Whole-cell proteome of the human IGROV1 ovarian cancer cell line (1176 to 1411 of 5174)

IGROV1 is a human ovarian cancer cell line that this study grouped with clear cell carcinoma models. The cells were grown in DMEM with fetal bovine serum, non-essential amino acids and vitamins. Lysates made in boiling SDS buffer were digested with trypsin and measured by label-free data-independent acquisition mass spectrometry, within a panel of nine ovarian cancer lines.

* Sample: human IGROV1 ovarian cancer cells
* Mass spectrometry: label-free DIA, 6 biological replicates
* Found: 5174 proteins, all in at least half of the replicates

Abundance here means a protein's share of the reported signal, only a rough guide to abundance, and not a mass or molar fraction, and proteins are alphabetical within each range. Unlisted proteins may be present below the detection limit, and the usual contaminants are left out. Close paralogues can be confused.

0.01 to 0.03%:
Symbol,Name
AARSD1,Alanyl-tRNA editing protein Aarsd1
ABCD3,ATP-binding cassette sub-family D member 3
ACOT13,Acyl-coenzyme A thioesterase 13
ACTR1B/ACTR1A,Beta-centractin
ADAR,Double-stranded RNA-specific adenosine deaminase
ADI1,Acireductone dioxygenase
AFG3L2,Mitochondrial inner membrane m-AAA protease component AFG3L2
AGPS,"Alkyldihydroxyacetonephosphate synthase, peroxisomal"
AK4,"Adenylate kinase 4, mitochondrial"
AKR1B10,Aldo-keto reductase family 1 member B10
ALDH4A1,"Delta-1-pyrroline-5-carboxylate dehydrogenase, mitochondrial"
ANXA7,Annexin A7
AP1G1,AP-1 complex subunit gamma-1
ARL1,ADP-ribosylation factor-like protein 1
ARL2,ADP-ribosylation factor-like protein 2
ARL8B,ADP-ribosylation factor-like protein 8B
ARPC5L,Actin-related protein 2/3 complex subunit 5-like protein
ATL3,Atlastin-3
ATP5MF,"ATP synthase F(0) complex subunit f, mitochondrial"
ATP5MK,"ATP synthase F(0) complex subunit k, mitochondrial"
ATP6V0D1,V-type proton ATPase subunit d 1
ATXN2L,Ataxin-2-like protein
BCAM,Basal cell adhesion molecule
BLVRA,Biliverdin reductase A
CARHSP1,Calcium-regulated heat-stable protein 1
CASP6,Caspase-6
CBS,Cystathionine beta-synthase
CCDC124,Coiled-coil domain-containing protein 124
CDC42,Cell division control protein 42 homolog
CDK11B/CDK11A,Cyclin-dependent kinase 11B
CHCHD2,Coiled-coil-helix-coiled-coil-helix domain-containing protein 2
CHD3/CHD4,Chromodomain-helicase-DNA-binding protein 3
CHD4,Chromodomain-helicase-DNA-binding protein 4
CHMP5,Charged multivesicular body protein 5
CHORDC1,Cysteine and histidine-rich domain-containing protein 1
CNP,"2',3'-cyclic-nucleotide 3'-phosphodiesterase"
COPG1,Coatomer subunit gamma-1
COPS6,COP9 signalosome complex subunit 6
CPOX,"Oxygen-dependent coproporphyrinogen-III oxidase, mitochondrial"
CRYZ,Quinone oxidoreductase
CSK,Tyrosine-protein kinase CSK
CSNK1A1,Casein kinase I isoform alpha
CSNK2A1,Casein kinase II subunit alpha
DCTPP1,dCTP pyrophosphatase 1
DDX18,ATP-dependent RNA helicase DDX18
DDX23,Probable ATP-dependent RNA helicase DDX23
DLD,"Dihydrolipoyl dehydrogenase, mitochondrial"
DLG1,Disks large homolog 1
DNAJA3,"DnaJ homolog subfamily A member 3, mitochondrial"
DNAJB11,DnaJ homolog subfamily B member 11
DNAJC2,DnaJ homolog subfamily C member 2
DNAJC9,DnaJ homolog subfamily C member 9
DNMT1,DNA (cytosine-5)-methyltransferase 1
DNPH1,5-hydroxymethyl-dUMP N-hydrolase
DUSP3,Dual specificity protein phosphatase 3
DYNC1LI1,Cytoplasmic dynein 1 light intermediate chain 1
DYNLRB1,Dynein light chain roadblock-type 1
ECH1,"Delta(3,5)-Delta(2,4)-dienoyl-CoA isomerase, mitochondrial"
ECI1,"Enoyl-CoA delta isomerase 1, mitochondrial"
EDC4,Enhancer of mRNA-decapping protein 4
EIF1B/EIF1,Eukaryotic translation initiation factor 1b
EIF3I,Eukaryotic translation initiation factor 3 subunit I
EIF3M,Eukaryotic translation initiation factor 3 subunit M
EIF4E,Eukaryotic translation initiation factor 4E
EIF4G2,Eukaryotic translation initiation factor 4 gamma 2
EMD,Emerin
EMG1,Ribosomal RNA small subunit methyltransferase NEP1
ENAH,Protein enabled homolog
ENSA,Alpha-endosulfine
EXOSC9,Exosome complex component RRP45
FAM120A,Constitutive coactivator of PPAR-gamma-like protein 1
FARSA,Phenylalanine--tRNA ligase alpha subunit
FKBP14,Peptidyl-prolyl cis-trans isomerase FKBP14
FSCN1,Fascin
GAPVD1,GTPase-activating protein and VPS9 domain-containing protein 1
GDI1,Rab GDP dissociation inhibitor alpha
GNL1,Guanine nucleotide-binding protein-like 1
GOLGA4,Golgin subfamily A member 4
GPAA1,GPI-anchor transamidase component GPAA1
GRSF1,G-rich sequence factor 1
GSN,Gelsolin
GYG1,Glycogenin-1
HDAC1,Histone deacetylase 1
HDGFL2,Hepatoma-derived growth factor-related protein 2
HEATR1,HEAT repeat-containing protein 1
HEBP1,Heme-binding protein 1
HGS,Hepatocyte growth factor-regulated tyrosine kinase substrate
HINT1,Adenosine 5'-monophosphoramidase HINT1
HNRNPH2,Heterogeneous nuclear ribonucleoprotein H2
HPRT1,Hypoxanthine-guanine phosphoribosyltransferase
IDI1,Isopentenyl-diphosphate Delta-isomerase 1
IMPA1,Inositol monophosphatase 1
ISOC1,Isochorismatase domain-containing protein 1
KIAA0319L,Dyslexia-associated protein KIAA0319-like protein
KTN1,Kinectin
LAD1,Ladinin-1
LGALS3BP,Galectin-3-binding protein
LIG1,DNA ligase 1
LIN28A,Protein lin-28 homolog A
LRRFIP1,Leucine-rich repeat flightless-interacting protein 1
LUC7L2,Putative RNA-binding protein Luc7-like 2
MAIP1,"m-AAA protease-interacting protein 1, mitochondrial"
MANF,Mesencephalic astrocyte-derived neurotrophic factor
MARCKSL1,MARCKS-related protein
MAVS,Mitochondrial antiviral-signaling protein
MCTS1,Malignant T-cell-amplified sequence 1
ME2,"NAD-dependent malic enzyme, mitochondrial"
MECOM,Histone-lysine N-methyltransferase MECOM
MOV10,Helicase MOV-10
MRPL17,Large ribosomal subunit protein bL17m
MRPL18,Large ribosomal subunit protein uL18m
MRPL41,Large ribosomal subunit protein mL41
MRPL45,Large ribosomal subunit protein mL45
MRPS23,Small ribosomal subunit protein mS23
MTHFD2,"Bifunctional methylenetetrahydrofolate dehydrogenase/cyclohydrolase, mitochondrial"
MYCBP,c-Myc-binding protein
MYO1B,Unconventional myosin-Ib
NAPA,Alpha-soluble NSF attachment protein
NCKAP1,Nck-associated protein 1
NDUFA2,NADH dehydrogenase [ubiquinone] 1 alpha subcomplex subunit 2
NDUFS2,"NADH dehydrogenase [ubiquinone] iron-sulfur protein 2, mitochondrial"
NDUFS3,"NADH dehydrogenase [ubiquinone] iron-sulfur protein 3, mitochondrial"
NIP7,60S ribosome subunit biogenesis protein NIP7 homolog
NIPBL,Nipped-B-like protein
NIT2,Omega-amidase NIT2
NSUN2,RNA cytosine C(5)-methyltransferase NSUN2
NUDCD1,NudC domain-containing protein 1
NUDT3,Diphosphoinositol polyphosphate phosphohydrolase 1
NUP155,Nuclear pore complex protein Nup155
NUP214,Nuclear pore complex protein Nup214
NUP37,Nucleoporin Nup37
NUTF2,Nuclear transport factor 2
OPLAH,5-oxoprolinase
OSTC,Oligosaccharyltransferase complex subunit OSTC
PCBD2,Pterin-4-alpha-carbinolamine dehydratase 2
PDCD5,Programmed cell death protein 5
PDLIM5,PDZ and LIM domain protein 5
PDPR,"Pyruvate dehydrogenase phosphatase regulatory subunit, mitochondrial"
PES1,Pescadillo homolog
PFDN5,Prefoldin subunit 5
PFKP,"ATP-dependent 6-phosphofructokinase, platelet type"
PIK3C2A,Phosphatidylinositol 4-phosphate 3-kinase C2 domain-containing subunit alpha
PIN4,Peptidyl-prolyl cis-trans isomerase NIMA-interacting 4
PLD3,5'-3' exonuclease PLD3
PMPCA,Mitochondrial-processing peptidase subunit alpha
PMPCB,Mitochondrial-processing peptidase subunit beta
PMVK,Phosphomevalonate kinase
PNN,Pinin
PODXL,Podocalyxin
POLD1,DNA polymerase delta catalytic subunit
POLDIP3,Polymerase delta-interacting protein 3
POLR2A,DNA-directed RNA polymerase II subunit RPB1
POLR2B,DNA-directed RNA polymerase II subunit RPB2
PPIG,Peptidyl-prolyl cis-trans isomerase G
PPIH,Peptidyl-prolyl cis-trans isomerase H
PPIL1,Peptidyl-prolyl cis-trans isomerase-like 1
PPM1B,Protein phosphatase 1B
PPM1G,Protein phosphatase 1G
PPP2R5D,Serine/threonine-protein phosphatase 2A 56 kDa regulatory subunit delta isoform
PPP4C,Serine/threonine-protein phosphatase 4 catalytic subunit
PRAF2,PRA1 family protein 2
PREP,Prolyl endopeptidase
PRKAG1,5'-AMP-activated protein kinase subunit gamma-1
PRKAR2B,cAMP-dependent protein kinase type II-beta regulatory subunit
PRPF40A,Pre-mRNA-processing factor 40 homolog A
PRRC2C,Protein PRRC2C
PSMB3,Proteasome subunit beta type-3
PSMD10,26S proteasome non-ATPase regulatory subunit 10
PSMD12,26S proteasome non-ATPase regulatory subunit 12
PSME2,Proteasome activator complex subunit 2
PSPH,Phosphoserine phosphatase
PTGR1,Prostaglandin reductase 1
PTPA,Serine/threonine-protein phosphatase 2A activator
PTPN1,Tyrosine-protein phosphatase non-receptor type 1
PTPN23,Tyrosine-protein phosphatase non-receptor type 23
PUM3,Pumilio homolog 3
PUS1,Pseudouridylate synthase 1 homolog
PYCR1,"Pyrroline-5-carboxylate reductase 1, mitochondrial"
PYGB,"Glycogen phosphorylase, brain form"
RAB3D,Ras-related protein Rab-3D
RAE1,mRNA export factor RAE1
RECQL,ATP-dependent DNA helicase Q1
REEP5,Receptor expression-enhancing protein 5
RFC2,Replication factor C subunit 2
RNPS1,RNA-binding protein with serine-rich domain 1
RPA2,Replication protein A 32 kDa subunit
RPRD1B,Regulation of nuclear pre-mRNA domain-containing protein 1B
RPS6KA1,Ribosomal protein S6 kinase alpha-1
RRP12,RRP12-like protein
S100A13,Protein S100-A13
SAFB2,Scaffold attachment factor B2
SAMHD1,Deoxynucleoside triphosphate triphosphohydrolase SAMHD1
SAMM50,Sorting and assembly machinery component 50 homolog
SCRIB,Protein scribble homolog
SCRN1,Secernin-1
SEC22B,Vesicle-trafficking protein SEC22b
SEC24C,Protein transport protein Sec24C
SEPTIN10,Septin-10
SF3B6,Splicing factor 3B subunit 6
SFXN1,Sideroflexin-1
SH3BGRL3,SH3 domain-binding glutamic acid-rich-like protein 3
SLC34A2,Sodium-dependent phosphate transport protein 2B
SLC4A2,Anion exchange protein 2
SMC3,Structural maintenance of chromosomes protein 3
SMS,Spermine synthase
SNW1,SNW domain-containing protein 1
SOD3,Extracellular superoxide dismutase [Cu-Zn]
SORD,Sorbitol dehydrogenase
SRP68,Signal recognition particle subunit SRP68
SRSF6,Serine/arginine-rich splicing factor 6
STRBP,Spermatid perinuclear RNA-binding protein
STX7,Syntaxin-7
TAX1BP3,Tax1-binding protein 3
TBCD,Tubulin-specific chaperone D
TECR,Very-long-chain enoyl-CoA reductase
TIMM13,Mitochondrial import inner membrane translocase subunit Tim13
TIMM50,Mitochondrial import inner membrane translocase subunit TIM50
TMEM43,Transmembrane protein 43
TOR1AIP1,Torsin-1A-interacting protein 1
TPT1,Translationally-controlled tumor protein
TRAPPC3,Trafficking protein particle complex subunit 3
TTLL12,Tubulin--tyrosine ligase-like protein 12
TUBB6,Tubulin beta-6 chain
TWF1,Twinfilin-1
UBA5,Ubiquitin-like modifier-activating enzyme 5
UBE2T,Ubiquitin-conjugating enzyme E2 T
UBE2V2,Ubiquitin-conjugating enzyme E2 variant 2
UBXN1,UBX domain-containing protein 1
USP10,Ubiquitin carboxyl-terminal hydrolase 10
USP47,Ubiquitin carboxyl-terminal hydrolase 47
UTP18,U3 small nucleolar RNA-associated protein 18 homolog
VKORC1,Vitamin K epoxide reductase complex subunit 1
WDR18,WD repeat-containing protein 18
YME1L1,ATP-dependent zinc metalloprotease YME1L1
ZC3HAV1,Zinc finger CCCH-type antiviral protein 1

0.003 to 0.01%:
Gene name,Protein
CHP1,Calcineurin B homologous protein 1